Title: Proteins co-purifying with GFP-tagged CINP from human HCT116 colon cancer cells

CINP, first described as a CDK2-interacting protein, was tagged with GFP in HCT116 human colon carcinoma cells and pulled down with anti-GFP beads. The pull-down was compared by SILAC with one from control cells. CINP is part of the 55LCC complex, together with SPATA5 (AFG2A), SPATA5L1 (AFG2B) and C1orf109 (AIRIM). The complex takes part in late maturation of the large ribosomal subunit.

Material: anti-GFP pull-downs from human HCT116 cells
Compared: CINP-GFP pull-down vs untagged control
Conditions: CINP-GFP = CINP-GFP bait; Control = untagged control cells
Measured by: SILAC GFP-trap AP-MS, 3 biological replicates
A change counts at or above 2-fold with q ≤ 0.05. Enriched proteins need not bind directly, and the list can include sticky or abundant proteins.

Of 488 proteins tested, 4 were enriched.

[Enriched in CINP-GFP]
symbol	protein	fold_change	replicates_agreeing	q
AFG2B	ATPase family gene 2 protein homolog B	27x	3/3	0.0008
CINP	Cyclin-dependent kinase 2-interacting protein	19x	3/3	0.001
AIRIM	AFG2-interacting ribosome maturation factor	17x	3/3	0.001
AFG2A	ATPase family gene 2 protein homolog A	17x	3/3	0.002

Only a handful of proteins pass the enrichment threshold, and apart from the bait they are the 55LCC subunits AFG2A, AFG2B and AIRIM, plus flotillins 1 and 2. The flotillins are membrane raft proteins, and their enrichment may not reflect a specific interaction.